# Gallus gallus H4-I, Histone H4

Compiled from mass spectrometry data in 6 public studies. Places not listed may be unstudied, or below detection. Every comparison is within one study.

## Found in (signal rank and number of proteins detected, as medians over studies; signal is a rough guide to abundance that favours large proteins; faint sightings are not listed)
* embryonic fibroblasts; rank 52 of 2300 (1 study)
* breast muscle; rank 88 of 840 (2 studies, 64 to 110)
* DF-1 cells; rank 840 of 2800 (1 study)
* DF-1 cells (Gallus gallus with Infectious bursal disease virus); rank 860 of 2900 (1 study)

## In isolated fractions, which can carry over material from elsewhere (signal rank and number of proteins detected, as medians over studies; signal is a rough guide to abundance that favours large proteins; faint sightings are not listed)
* DT40 cells, chromatin; rank 5 of 4200 (1 study)

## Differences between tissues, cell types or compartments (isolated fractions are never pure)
* Gallus gallus embryo cells; migrasomes (trypsin) vs cell body: 2.4-fold higher (n=2)